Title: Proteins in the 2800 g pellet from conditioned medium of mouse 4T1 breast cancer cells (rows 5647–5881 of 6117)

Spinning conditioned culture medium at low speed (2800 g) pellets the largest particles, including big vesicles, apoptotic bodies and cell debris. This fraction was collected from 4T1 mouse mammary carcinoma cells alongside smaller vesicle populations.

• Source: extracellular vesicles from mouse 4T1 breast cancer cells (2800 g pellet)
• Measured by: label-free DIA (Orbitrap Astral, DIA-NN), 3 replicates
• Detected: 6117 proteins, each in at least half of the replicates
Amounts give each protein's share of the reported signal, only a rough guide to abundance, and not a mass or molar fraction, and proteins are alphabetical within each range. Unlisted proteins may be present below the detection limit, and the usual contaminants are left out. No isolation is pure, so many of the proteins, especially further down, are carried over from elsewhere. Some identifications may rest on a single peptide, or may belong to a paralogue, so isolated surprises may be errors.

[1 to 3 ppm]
• Abcf3 (ATP-binding cassette sub-family F member 3) [Q8K268]
• Afg2b (ATPase family gene 2 protein homolog B) [A0A7N9VSG0]
• Ahctf1 (Protein ELYS) [Q8CJF7]
• Ak1 (Adenylate kinase isoenzyme 1) [Q9R0Y5]
• Alkbh1 (Nucleic acid dioxygenase ALKBH1) [P0CB42]
• Alkbh7 (Alpha-ketoglutarate-dependent dioxygenase alkB homolog 7, mitochondrial) [Q9D6Z0]
• Als2cl (ALS2 C-terminal-like protein) [Q60I26]
• Amigo2 (Amphoterin-induced protein 2) [Q80ZD9]
• Ankle2 (Ankyrin repeat and LEM domain-containing protein 2) [Q6P1H6]
• Ankrd13c (Ankyrin repeat domain-containing protein 13C) [Q3UX43]
• Anks1a (Ankyrin repeat and SAM domain-containing protein 1A) [P59672]
• Antxr1 (Anthrax toxin receptor 1) [Q9CZ52]
• Ap4m1 (AP-4 complex subunit mu-1) [Q9JKC7]
• Ap5z1 (AP-5 complex subunit zeta-1) [Q3U829]
• Arhgap22 (Rho GTPase-activating protein 22) [Q8BL80]
• Arhgap8 (Rho GTPase-activating protein 8) [Q9CXP4]
• Arln (Sarcoplasmic/endoplasmic reticulum calcium ATPase regulator ARLN) [Q99M08]
• Arnt (Aryl hydrocarbon receptor nuclear translocator) [P53762]
• Atad2 (ATPase family AAA domain-containing protein 2) [Q8CDM1]
• Bpifa1 (BPI fold-containing family A member 1) [P97361]
• Ccdc134 (Coiled-coil domain-containing protein 134) [Q8C7V8]
• Ccdc85c (Coiled-coil domain-containing protein 85C) [E9Q6B2]
• Ccnb2 (G2/mitotic-specific cyclin-B2) [P30276]
• Cd163 (Scavenger receptor cysteine-rich type 1 protein M130) [Q2VLH6]
• Cebpz (CCAAT/enhancer-binding protein zeta) [P53569]
• Cebpzos (Protein CEBPZOS) [Q8BTE5]
• Cep170b (Centrosomal protein of 170 kDa protein B) [Q80U49]
• Cep41 (Centrosomal protein of 41 kDa) [Q99NF3]
• Chlsn (Cholesin) [Q9CXL3]
• Chuk (Inhibitor of nuclear factor kappa-B kinase subunit alpha) [Q60680]
• Cmss1 (Protein CMSS1) [Q9CZT6]
• Cnot2 (CCR4-NOT transcription complex subunit 2) [Q8C5L3]
• Cnot6 (CCR4-NOT transcription complex subunit 6) [Q8K3P5]
• Colec10 (Collectin-10) [Q8CF98]
• Coro1a (Coronin-1A) [O89053]
• Crocc (Rootletin) [Q8CJ40]
• Cryl1 (Lambda-crystallin homolog) [Q99KP3]
• Ctnna2 (Catenin alpha-2) [Q61301]
• Cuedc1 (CUE domain-containing protein 1) [Q8R3V6]
• Cxcl16 (C-X-C motif chemokine 16) [Q8BSU2]
• Cxcr3 (C-X-C chemokine receptor type 3) [O88410]
• Cyb5r4 (Cytochrome b5 reductase 4) [Q3TDX8]
• Dennd1b (DENN domain-containing protein 1B) [Q3U1T9]
• Depdc7 (DEP domain-containing protein 7) [Q91WS7]
• Diaph3 (Protein diaphanous homolog 3) [Q9Z207]
• Dnajc16 (DnaJ homolog subfamily C member 16) [Q80TN4]
• Dram2 (DNA damage-regulated autophagy modulator protein 2) [Q9CR48]
• Dus3l (tRNA-dihydrouridine(47) synthase [NAD(P)(+)]-like) [Q91XI1]
• Evc (EvC complex member EVC) [P57680]
• Evpl (Envoplakin) [Q9D952]
• Fam110a (Protein FAM110A) [Q8R184]
• Fam167a (Protein FAM167A) [Q6P1G6]
• Fbf1 (Fas-binding factor 1) [A2A870]
• Fbxl8 (F-box/LRR-repeat protein 8) [Q8CIG9]
• Fbxo30 (F-box only protein 30) [Q8BJL1]
• Fbxo45 (F-box/SPRY domain-containing protein 1) [Q8K3B1]
• Fgfrl1 (Fibroblast growth factor receptor-like 1) [Q91V87]
• Fhip1b (FHF complex subunit HOOK-interacting protein 1B) [Q3U2I3]
• Fxr2 (RNA-binding protein FXR2) [Q9WVR4]
• Fzd3 (Frizzled-3) [Q61086]
• Gabarap (Gamma-aminobutyric acid receptor-associated protein) [Q9DCD6]
• Gdpd2 (Glycerophosphoinositol inositolphosphodiesterase GDPD2) [Q9ESM6]
• Gpr180 (Integral membrane protein GPR180) [Q8BPS4]
• Grb7 (Growth factor receptor-bound protein 7) [Q03160]
• Gtf3c2 (General transcription factor 3C polypeptide 2) [Q8BL74]
• Gtpbp2 (GTP-binding protein 2) [Q3UJK4]
• H1-1 (Histone H1.1) [P43275]
• Hbegf (Proheparin-binding EGF-like growth factor) [Q06186]
• Hdac10 (Polyamine deacetylase HDAC10) [Q6P3E7]
• Hebp2 (Heme-binding protein 2) [Q9WU63]
• Helb (DNA helicase B) [Q6NVF4]
• Higd1a (HIG1 domain family member 1A, mitochondrial) [Q9JLR9]
• Hoga1 (4-hydroxy-2-oxoglutarate aldolase, mitochondrial) [Q9DCU9]
• Iah1 (Isoamyl acetate-hydrolyzing esterase 1 homolog) [Q9DB29]
• Ifi44 (Interferon-induced protein 44) [Q8BV66]
• Iigp1 (Interferon-inducible GTPase 1) [Q9QZ85]
• Il6ra (Interleukin-6 receptor subunit alpha) [P22272]
• Imp4 (U3 small nucleolar ribonucleoprotein protein IMP4) [Q8VHZ7]
• Inpp5f (Phosphatidylinositide phosphatase SAC2) [Q8CDA1]
• Iqgap2 (Ras GTPase-activating-like protein IQGAP2) [Q3UQ44]
• Jag1 (Protein jagged-1) [Q9QXX0]
• Jpt1 (Jupiter microtubule associated homolog 1) [P97825]
• Katnal1 (Katanin p60 ATPase-containing subunit A-like 1) [Q8K0T4]
• Kctd12 (BTB/POZ domain-containing protein KCTD12) [Q6WVG3]
• Kdm1b (Lysine-specific histone demethylase 1B) [Q8CIG3]
• Kif3c (Kinesin-like protein KIF3C) [O35066]
• Klhl2 (Kelch-like protein 2) [Q8JZP3]
• Knstrn (Small kinetochore-associated protein) [Q9D9Z1]
• Lancl3 (LanC-like protein 3) [Q8CD19]
• Lcat (Phosphatidylcholine-sterol acyltransferase) [P16301]
• Lif (Leukemia inhibitory factor) [P09056]
• Limd2 (LIM domain-containing protein 2) [Q8BGB5]
• Lmbr1l (Protein LMBR1L) [Q9D1E5]
• Lztr1 (Leucine-zipper-like transcriptional regulator 1) [Q9CQ33]
• Med13 (Mediator of RNA polymerase II transcription subunit 13) [Q5SWW4]
• Med22 (Mediator of RNA polymerase II transcription subunit 22) [Q62276]
• Med6 (Mediator of RNA polymerase II transcription subunit 6) [Q921D4]
• Megf6 (Multiple epidermal growth factor-like domains protein 6) [Q80V70]
• Mettl15 (12S rRNA N(4)-cytidine methyltransferase METTL15) [Q9DCL4]
• Morc3 (MORC family CW-type zinc finger protein 3) [F7BJB9]
• Mrpl30 (Large ribosomal subunit protein uL30m) [Q9D7N6]
• Mtfmt (Methionyl-tRNA formyltransferase, mitochondrial) [Q9D799]
• Mtrf1l (Peptide chain release factor 1-like, mitochondrial) [Q8BJU9]
• Myo19 (Unconventional myosin-XIX) [Q5SV80]
• Nat2 (Arylamine N-acetyltransferase 2) [P50295]
• Nbr1 (Next to BRCA1 gene 1 protein) [P97432]
• Ncapg2 (Condensin-2 complex subunit G2) [Q6DFV1]
• Ncaph2 (Condensin-2 complex subunit H2) [Q8BSP2]
• Nfat5 (Nuclear factor of activated T-cells 5) [Q9WV30]
• Nfatc2 (Nuclear factor of activated T-cells, cytoplasmic 2) [Q60591]
• Nfia (Nuclear factor 1 A-type) [Q02780]
• Ngrn (Neugrin) [Q99KS2]
• Nhsl1 (NHS-like protein 1) [Q8CAF4]
• Nkiras2 (NF-kappa-B inhibitor-interacting Ras-like protein 2) [Q9CR56]
• Nmd3 (60S ribosomal export protein NMD3) [Q99L48]
• Nme7 (Nucleoside diphosphate kinase homolog 7) [Q9QXL8]
• Npr2 (Atrial natriuretic peptide receptor 2) [Q6VVW5]
• Nufip2 (FMR1-interacting protein NUFIP2) [Q5F2E7]
• Oit3 (Oncoprotein-induced transcript 3 protein) [Q8R4V5]
• Oma1 (Metalloendopeptidase OMA1, mitochondrial) [Q9D8H7]
• Omd (Osteomodulin) [O35103]
• Orc3 (Origin recognition complex subunit 3) [Q9JK30]
• P01631 (Ig kappa chain V-II region 26-10)
• P3h3 (Prolyl 3-hydroxylase 3) [Q8CG70]
• Paat (ATPase PAAT) [Q9D2Q3]
• Parvb (Beta-parvin) [Q9ES46]
• Pde4dip (Myomegalin) [Q80YT7]
• Pdgfra (Platelet-derived growth factor receptor alpha) [P26618]
• Pfkfb4 (6-phosphofructo-2-kinase/fructose-2,6-bisphosphatase 4) [Q6DTY7]
• Phlpp2 (PH domain leucine-rich repeat-containing protein phosphatase 2) [Q8BXA7]
• Phykpl (5-phosphohydroxy-L-lysine phospho-lyase) [Q8R1K4]
• Pick1 (PRKCA-binding protein) [Q62083]
• Plekhf2 (Pleckstrin homology domain-containing family F member 2) [Q91WB4]
• Plekhh3 (Pleckstrin homology domain-containing family H member 3) [Q8VCE9]
• Pof1b (Protein POF1B) [Q8K4L4]
• Polr2l (DNA-directed RNA polymerases I, II, and III subunit RPABC5) [P62876]
• Polr3b (DNA-directed RNA polymerase III subunit RPC2) [P59470]
• Pou2f1 (POU domain, class 2, transcription factor 1) [P25425]
• Ppip5k2 (Inositol hexakisphosphate and diphosphoinositol-pentakisphosphate kinase 2) [Q6ZQB6]
• Ppp1r9b (Neurabin-2) [Q6R891]
• Ppp2r5b (Serine/threonine-protein phosphatase 2A 56 kDa regulatory subunit beta isoform) [Q6PD28]
• Ppp3cc (Serine/threonine-protein phosphatase 2B catalytic subunit gamma isoform) [P48455]
• Prrg4 (Transmembrane gamma-carboxyglutamic acid protein 4) [Q8BGN6]
• Psd3 (PH and SEC7 domain-containing protein 3) [Q2PFD7]
• Psen2 (Presenilin-2) [Q61144]
• Pstpip1 (Proline-serine-threonine phosphatase-interacting protein 1) [P97814]
• Ptpn3 (Tyrosine-protein phosphatase non-receptor type 3) [A2ALK8]
• Pusl1 (tRNA pseudouridine synthase-like 1) [A2ADA5]
• Q5EBG8 (Uncharacterized protein C1orf50 homolog)
• Q8C3W1 (Uncharacterized protein C1orf198 homolog)
• Q8K207 (Uncharacterized protein C1orf21 homolog)
• Q9D7E4 (UPF0449 protein C19orf25 homolog)
• Rab19 (Ras-related protein Rab-19) [P35294]
• Rab28 (Ras-related protein Rab-28) [Q99KL7]
• Rab7b (Ras-related protein Rab-7b) [Q8VEA8]
• Raver1 (Ribonucleoprotein PTB-binding 1) [Q9CW46]
• Rbbp6 (E3 ubiquitin-protein ligase RBBP6) [P97868]
• Rbck1 (RanBP-type and C3HC4-type zinc finger-containing protein 1) [Q9WUB0]
• Rbm28 (RNA-binding protein 28) [Q8CGC6]
• Rbm3 (RNA-binding protein 3) [O89086]
• Rgn (Regucalcin) [Q64374]
• Rhbdd2 (Rhomboid domain-containing protein 2) [Q8VEK2]
• Rhpn2 (Rhophilin-2) [Q8BWR8]
• Riok3 (Serine/threonine-protein kinase RIO3) [Q9DBU3]
• Rngtt (mRNA-capping enzyme) [O55236]
• Rpusd2 (Pseudouridylate synthase RPUSD2) [Q149F1]
• Rrn3 (RNA polymerase I-specific transcription initiation factor RRN3) [B2RS91]
• Rtkn (Rhotekin) [Q8C6B2]
• Rufy2 (RUN and FYVE domain-containing protein 2) [Q8R4C2]
• Sap130 (Histone deacetylase complex subunit SAP130) [Q8BIH0]
• Scyl3 (Protein-associating with the carboxyl-terminal domain of ezrin) [Q9DBQ7]
• Senp3 (Sentrin-specific protease 3) [Q9EP97]
• Serpine2 (Glia-derived nexin) [Q07235]
• Sh2b1 (SH2B adapter protein 1) [Q91ZM2]
• Sharpin (Sharpin) [Q91WA6]
• Shb (SH2 domain-containing adapter protein B) [Q6PD21]
• Shpk (Sedoheptulokinase) [Q9D5J6]
• Sik3 (Serine/threonine-protein kinase SIK3) [Q6P4S6]
• Slc25a37 (Mitoferrin-1) [Q920G8]
• Slc2a8 (Solute carrier family 2, facilitated glucose transporter member 8) [Q9JIF3]
• Slc38a9 (Neutral amino acid transporter 9) [Q8BGD6]
• Smap (Small acidic protein) [Q9R0P4]
• Smg5 (Nonsense-mediated mRNA decay factor SMG5) [Q6ZPY2]
• Snx7 (Sorting nexin-7) [Q9CY18]
• Spg11 (Spatacsin) [Q3UHA3]
• Spout1 (28S rRNA (uridine-N(3))-methyltransferase) [Q3UHX9]
• Spred1 (Sprouty-related, EVH1 domain-containing protein 1) [Q924S8]
• Sra1 (Steroid receptor RNA activator 1) [Q80VJ2]
• Stc1 (Stanniocalcin-1) [O55183]
• Suds3 (Sin3 histone deacetylase corepressor complex component SDS3) [Q8BR65]
• Suz12 (Polycomb protein Suz12) [Q80U70]
• Syt7 (Synaptotagmin-7) [Q9R0N7]
• Tacc2 (Transforming acidic coiled-coil-containing protein 2) [Q9JJG0]
• Tacc3 (Transforming acidic coiled-coil-containing protein 3) [Q9JJ11]
• Taf5 (Transcription initiation factor TFIID subunit 5) [Q8C092]
• Tafazzin (Tafazzin) [Q91WF0]
• Tbc1d20 (TBC1 domain family member 20) [Q9D9I4]
• Tdp1 (Tyrosyl-DNA phosphodiesterase 1) [Q8BJ37]
• Terf1 (Telomeric repeat-binding factor 1) [P70371]
• Tfcp2 (Alpha-globin transcription factor CP2) [Q9ERA0]
• Tfip11 (Tuftelin-interacting protein 11) [Q9ERA6]
• Tgfbrap1 (Transforming growth factor-beta receptor-associated protein 1) [Q3UR70]
• Thyn1 (Thymocyte nuclear protein 1) [Q91YJ3]
• Tjp3 (Tight junction protein ZO-3) [Q9QXY1]
• Tk1 (Thymidine kinase, cytosolic) [P04184]
• Tmem106c (Transmembrane protein 106C) [Q80VP8]
• Tmem242 (Transmembrane protein 242) [Q8VCR3]
• Tmf1 (TATA element modulatory factor) [B9EKI3]
• Tmsb10 (Thymosin beta-10) [Q6ZWY8]
• Tnfaip8 (Tumor necrosis factor alpha-induced protein 8) [Q921Z5]
• Tnfrsf1a (Tumor necrosis factor receptor superfamily member 1A) [P25118]
• Tnks (Poly [ADP-ribose] polymerase tankyrase-1) [Q6PFX9]
• Tpmt (Thiopurine S-methyltransferase) [O55060]
• Traf3 (TNF receptor-associated factor 3) [Q60803]
• Traf4 (TNF receptor-associated factor 4) [Q61382]
• Trafd1 (TRAF-type zinc finger domain-containing protein 1) [Q3UDK1]
• Trim44 (Tripartite motif-containing protein 44) [Q9QXA7]
• Tsc1 (Hamartin) [Q9EP53]
• Ttc9c (Tetratricopeptide repeat protein 9C) [Q810A3]
• Tubb2b (Tubulin beta-2B chain) [Q9CWF2]
• Tut7 (Terminal uridylyltransferase 7) [Q5BLK4]
• Ubap1 (Ubiquitin-associated protein 1) [Q8BH48]
• Ung (Uracil-DNA glycosylase) [P97931]
• Urb1 (Nucleolar pre-ribosomal-associated protein 1) [Q571H0]
• Usp3 (Ubiquitin carboxyl-terminal hydrolase 3) [Q91W36]
• Vav3 (Guanine nucleotide exchange factor VAV3) [Q9R0C8]
• Vrk3 (Serine/threonine-protein kinase VRK3) [Q8K3G5]
• Wwp1 (NEDD4-like E3 ubiquitin-protein ligase WWP1) [Q8BZZ3]
• Ylpm1 (YLP motif-containing protein 1) [Q9R0I7]
• Zc3h4 (Zinc finger CCCH domain-containing protein 4) [Q6ZPZ3]
• Zcchc10 (Zinc finger CCHC domain-containing protein 10) [Q9CX48]
• Zdhhc2 (Palmitoyltransferase ZDHHC2) [P59267]
• Znf277 (Zinc finger protein 277) [E9Q6D6]
• Znf800 (Zinc finger protein 800) [Q0VEE6]
• Zranb2 (Zinc finger Ran-binding domain-containing protein 2) [Q9R020]